== Escherichia coli rpiR (HTH-type transcriptional regulator RpiR) ==

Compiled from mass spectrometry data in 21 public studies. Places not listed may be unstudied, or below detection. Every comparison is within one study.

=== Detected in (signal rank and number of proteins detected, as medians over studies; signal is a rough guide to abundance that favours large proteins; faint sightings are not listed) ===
  cultured cells	#1200 of 2000 (14 studies, middle half 940 to 1500)
  cultured cells (Escherichia coli with Escherichia virus T7)	#1500 of 2700 (1 study)
  biofilm	#1500 of 2400 (1 study)
  cultured cells (Escherichia coli with Escherichia phage hildybeyeler)	#1600 of 2400 (1 study)

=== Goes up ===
  Escherichia coli W3110 Δrha cells carrying a rhamnose-inducible expression vector, grown in LB | periplasmic hGH production (DsbA signal peptide) vs empty vector | quantified only in DsbA-hGH (n=3)
  Escherichia coli W3110 Δrha cells carrying a rhamnose-inducible expression vector, grown in LB | periplasmic hGH production (Hbp signal peptide) vs empty vector | quantified only in Hbp-hGH (n=3)
  Escherichia coli K-12 DH5α cells grown in M9LB medium | exponential phase vs lag phase | 1.6x (n=3)
  Escherichia coli BW25113 cells grown anaerobically in LB with nitrate | tusA deletion vs wild type | quantified only in ΔtusA (n=3)

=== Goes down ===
  Escherichia coli K-12 cells | editing-deficient IleRS vs wild-type IleRS, both with clpB deletion and valine added | 2.2x (n=4)
  Escherichia coli K-12 cells | valine added vs no addition, editing-deficient IleRS with clpB deletion | 2.4x (n=4)
  Escherichia coli K-12 cells | norvaline added vs no addition, editing-deficient IleRS with clpB deletion | 1.5x (n=4)
  Escherichia coli K-12 cells | valine added vs no addition, editing-deficient IleRS | 1.8x (n=4)
  Escherichia coli K-12 cells | norvaline added vs no addition, editing-deficient IleRS | 1.6x (n=4)
  Escherichia coli K-12 MG1655 cultures in minimal medium | 0.95 mM glyphosate from start (chronic) vs vehicle control | 1.7x (n=3)